# Gallus gallus HEATR1 HEAT repeat-containing protein 1

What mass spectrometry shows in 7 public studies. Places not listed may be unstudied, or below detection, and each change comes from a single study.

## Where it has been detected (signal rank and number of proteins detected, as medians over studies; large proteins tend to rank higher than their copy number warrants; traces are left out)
DT40 cells — rank 550 of 5100 (2 studies, 280 to 820)
liver — rank 1100 of 5300 (1 study)
embryonic fibroblasts — rank 1600 of 2300 (1 study)
brain — rank 3100 of 6300 (1 study)

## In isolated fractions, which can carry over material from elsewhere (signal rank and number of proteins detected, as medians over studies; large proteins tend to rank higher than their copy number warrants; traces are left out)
cultured cells, chromosome scaffold — rank 4 of 200 (2 studies, 4 to 5)
DT40 cells, chromatin — rank 470 of 4200 (1 study)